**Effect of imatinib on the proteome of human K562 leukemia cells**

K562 cells depend on the BCR-ABL fusion kinase, which imatinib inhibits. Parental, drug-sensitive K562 cells were cultured with imatinib and compared with untreated cells. Imatinib is known to slow K562 growth and to push the cells toward erythroid differentiation.

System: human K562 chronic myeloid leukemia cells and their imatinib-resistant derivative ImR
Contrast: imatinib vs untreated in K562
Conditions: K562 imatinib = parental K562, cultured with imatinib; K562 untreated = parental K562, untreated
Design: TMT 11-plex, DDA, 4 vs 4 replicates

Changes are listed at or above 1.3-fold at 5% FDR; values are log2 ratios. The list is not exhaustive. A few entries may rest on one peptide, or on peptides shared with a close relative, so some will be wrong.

Of 7277 proteins tested, 62 were higher and 76 lower in “K562 imatinib” than in “K562 untreated”.

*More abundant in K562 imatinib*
SLC30A10 [Q6XR72]: +1.4, 4/4 agree; GLIPR2 [Q9H4G4]: +1.2, 4/4 agree; SLC4A1 [P02730]: +1.1, 4/4 agree; SCIN [Q9Y6U3]: +0.9, 4/4 agree; RELN [P78509]: +0.8, 4/4 agree; TLCD4 [Q96MV1]: +0.8, 4/4 agree; ATP1B2 [P14415]: +0.8, 4/4 agree; KEL [P23276]: +0.8, 4/4 agree; NPL [Q9BXD5]: +0.7, 4/4 agree; PBXIP1 [Q96AQ6]: +0.7, 4/4 agree; TANGO2 [Q6ICL3]: +0.7, 4/4 agree; ERMAP [Q96PL5]: +0.7, 4/4 agree; ADD2 [P35612]: +0.6, 4/4 agree.
FURIN [P09958]: +0.6, 4/4 agree; SH3BP5 [O60239]: +0.6, 4/4 agree; ALOX5 [P09917]: +0.6, 4/4 agree; CDIPT [O14735]: +0.6, 4/4 agree; GFI1B [Q5VTD9]: +0.6, 4/4 agree; PDCD4 [Q53EL6]: +0.6, 4/4 agree; TSPO [P30536]: +0.6, 4/4 agree; ALDH1A1 [P00352]: +0.6, 4/4 agree; OBSL1 [O75147]: +0.6, 4/4 agree; TMEM63B [Q5T3F8]: +0.6, 4/4 agree; ABCB6 [Q9NP58]: +0.5, 4/4 agree; ASAH1 [Q13510]: +0.5, 4/4 agree; ACSM4 [P0C7M7]: +0.5, 4/4 agree.
TFR2 [Q9UP52]: +0.5, 4/4 agree; SLC44A2 [Q8IWA5]: +0.5, 4/4 agree; GBA1 [P04062]: +0.5, 4/4 agree; EEIG2 [Q5T8I3]: +0.5, 4/4 agree; SLC39A11 [Q8N1S5]: +0.5, 4/4 agree; SLC2A1 [P11166]: +0.5, 4/4 agree; SRD5A3 [Q9H8P0]: +0.5, 4/4 agree; SLC30A9 [Q6PML9]: +0.5, 4/4 agree; CTSB [P07858]: +0.5, 4/4 agree; HAGH [Q16775]: +0.5, 4/4 agree; ALDH6A1 [Q02252]: +0.5, 4/4 agree; PKLR [P30613]: +0.5, 4/4 agree; PPOX [P50336]: +0.5, 4/4 agree.
AGRN [O00468]: +0.5, 4/4 agree; CA1 [P00915]: +0.5, 4/4 agree; ABCB10 [Q9NRK6]: +0.5, 4/4 agree; HP1BP3 [Q5SSJ5]: +0.5, 4/4 agree; SELENBP1 [Q13228]: +0.5, 4/4 agree; EPM2AIP1 [Q7L775]: +0.5, 4/4 agree; F11R [Q9Y624]: +0.5, 4/4 agree; SMIM1 [B2RUZ4]: +0.4, 4/4 agree; FBXL20 [Q96IG2]: +0.4, 4/4 agree; TRANK1 [O15050]: +0.4, 4/4 agree; MGST3 [O14880]: +0.4, 4/4 agree; HSDL1 [Q3SXM5]: +0.4, 4/4 agree; MAP4K2 [Q12851]: +0.4, 4/4 agree.
VWA5A [O00534]: +0.4, 4/4 agree; VAT1 [Q99536]: +0.4, 4/4 agree; ACSF3 [Q4G176]: +0.4, 4/4 agree; TUBB4A [P04350]: +0.4, 4/4 agree; GALC [P54803]: +0.4, 4/4 agree; CPOX [P36551]: +0.4, 4/4 agree; TXNRD2 [Q9NNW7]: +0.4, 4/4 agree; PEPD [P12955]: +0.4, 4/4 agree; HSPG2 [P98160]: +0.4, 4/4 agree; ECH1 [Q13011]: +0.4, 4/4 agree.

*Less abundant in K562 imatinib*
ID1 [P41134]: -1.3, 4/4 agree; SCD [O00767]: -1.2, 4/4 agree; PCLAF [Q15004]: -1.2, 4/4 agree; GMNN [O75496]: -1.2, 4/4 agree; WT1 [P19544]: -1.1, 4/4 agree; SLC20A1 [Q8WUM9]: -1.1, 4/4 agree; CDCA5 [Q96FF9]: -1.0, 4/4 agree; TPX2 [Q9ULW0]: -0.9, 4/4 agree; SERF2 [P84101]: -0.9, 4/4 agree; SLC2A3 [P11169]: -0.9, 4/4 agree; CD320 [Q9NPF0]: -0.8, 4/4 agree; SLC38A2 [Q96QD8]: -0.8, 4/4 agree; SLC38A5 [Q8WUX1]: -0.8, 4/4 agree.
KIAA1143 [Q96AT1]: -0.8, 4/4 agree; SLC6A6 [P31641]: -0.7, 4/4 agree; KPNA2 [P52292]: -0.7, 4/4 agree; TACC3 [Q9Y6A5]: -0.7, 4/4 agree; NOPCHAP1 [Q8N5I9]: -0.7, 4/4 agree; CDC123 [O75794]: -0.7, 4/4 agree; CHEK1 [O14757]: -0.7, 4/4 agree; TNFRSF8 [P28908]: -0.7, 4/4 agree; INCENP [Q9NQS7]: -0.7, 4/4 agree; RRM2 [P31350]: -0.7, 4/4 agree; ABCF2 [Q9UG63]: -0.7, 4/4 agree; NOP53 [Q9NZM5]: -0.7, 4/4 agree; GLUL [P15104]: -0.6, 4/4 agree.
GABARAPL2 [P60520]: -0.6, 4/4 agree; NOL7 [Q9UMY1]: -0.6, 4/4 agree; HELLS [Q9NRZ9]: -0.6, 4/4 agree; PBK [Q96KB5]: -0.6, 4/4 agree; KIF2C [Q99661]: -0.6, 4/4 agree; ATF6 [P18850]: -0.6, 4/4 agree; LCP2 [Q13094]: -0.6, 4/4 agree; BTF3 [P20290]: -0.6, 4/4 agree; PLK1 [P53350]: -0.6, 4/4 agree; SLC6A8 [P48029]: -0.6, 4/4 agree; CBFA2T3 [O75081]: -0.6, 4/4 agree; NUSAP1 [Q9BXS6]: -0.6, 4/4 agree; CAPRIN1 [Q14444]: -0.6, 4/4 agree.
NUDC [Q9Y266]: -0.6, 4/4 agree; GPATCH4 [Q5T3I0]: -0.6, 4/4 agree; AURKA [O14965]: -0.6, 4/4 agree; KLF16 [Q9BXK1]: -0.6, 4/4 agree; BLM [P54132]: -0.5, 4/4 agree; TXNDC9 [O14530]: -0.5, 4/4 agree; CALCOCO2 [Q13137]: -0.5, 4/4 agree; USP17L3 [A6NCW0]: -0.5, 4/4 agree; TYMS [P04818]: -0.5, 4/4 agree; HMGCS1 [Q01581]: -0.5, 4/4 agree; TOP2A [P11388]: -0.5, 4/4 agree; RRP15 [Q9Y3B9]: -0.5, 4/4 agree; CDC20 [Q12834]: -0.5, 4/4 agree.
CLSPN [Q9HAW4]: -0.5, 4/4 agree; VIM [P08670]: -0.5, 4/4 agree; ZYX [Q15942]: -0.5, 4/4 agree; CD151 [P48509]: -0.5, 4/4 agree; C9orf78 [Q9NZ63]: -0.5, 4/4 agree; EIF4G1 [Q04637]: -0.5, 4/4 agree; DDX5 [P17844]: -0.5, 4/4 agree; UHRF1 [Q96T88]: -0.5, 4/4 agree; KIF11 [P52732]: -0.5, 4/4 agree; FYTTD1 [Q96QD9]: -0.5, 4/4 agree; PXN [P49023]: -0.5, 4/4 agree; CENPF [P49454]: -0.5, 4/4 agree; HK2 [P52789]: -0.5, 4/4 agree.
PDLIM1 [O00151]: -0.5, 4/4 agree; COLGALT2 [Q8IYK4]: -0.4, 4/4 agree; CYBA [P13498]: -0.4, 4/4 agree; DNA2 [P51530]: -0.4, 4/4 agree; MKI67 [P46013]: -0.4, 4/4 agree; NOB1 [Q9ULX3]: -0.4, 4/4 agree; LARP4 [Q71RC2]: -0.4, 4/4 agree; UFD1 [Q92890]: -0.4, 4/4 agree; NIFK [Q9BYG3]: -0.4, 4/4 agree; CKAP2 [Q8WWK9]: -0.4, 4/4 agree; PUM3 [Q15397]: -0.4, 4/4 agree.

Red-cell membrane and erythroid proteins rise: band 3 (SLC4A1), Kell, ERMAP, beta-adducin, transferrin receptor 2 and the erythroid transcription factor GFI1B. Proteins of DNA replication and mitosis fall, including geminin, PCLAF, TPX2, sororin, RRM2, CHK1 and INCENP, which fits slowed proliferation.